# yfgD, Uncharacterized protein YfgD, Escherichia coli

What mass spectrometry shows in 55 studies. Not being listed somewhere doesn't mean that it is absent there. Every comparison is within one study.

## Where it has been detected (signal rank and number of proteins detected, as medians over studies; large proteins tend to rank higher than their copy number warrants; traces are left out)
cultured cells (Escherichia coli with Escherichia virus T7); rank 690 of 2700 (1 study)
cultured cells; rank 690 of 1900 (47 studies, middle half 510 to 870)
cultured cells (Escherichia coli with Escherichia phage hildybeyeler); rank 870 of 2400 (1 study)
cultured cells (Escherichia coli with Eggerthella lenta); rank 810 of 1300 (1 study)
cultured cells (Escherichia coli with Piromyces finnis); rank 950 of 1600 (1 study)
biofilm; rank 1100 of 2100 (2 studies, 810 to 1500)

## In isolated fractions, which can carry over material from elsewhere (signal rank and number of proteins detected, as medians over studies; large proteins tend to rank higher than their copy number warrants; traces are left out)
cultured cells, soluble fraction; rank 180 of 2100 (1 study)
cultured cells, insoluble fraction; rank 290 of 2100 (1 study)

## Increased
Escherichia coli K-12 MG1655 cells | L31 deletion vs wild type | 1.7× (n=3)
OOPS interphase (protein-RNA adducts) from UV-cross-linked Escherichia coli K-12 DH5α cells grown in M9LB medium | exponential phase vs lag phase | 1.3× (n=3)
Escherichia coli K-12 MG1655 cells grown in Gutnick minimal medium and nitrogen-starved for 24 h | hfq deletion vs wild type | 2.9× (n=3)
engineered E. coli strain MX203 cultures | 0.05 mM IPTG vs no IPTG, phaB plasmid | 1.6× (n=3)

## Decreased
Escherichia coli K-12 MG1655 cultures | 5x rnpA49 amplification vs rnpA49 parent, both at 30 C | 1.3× (n=2)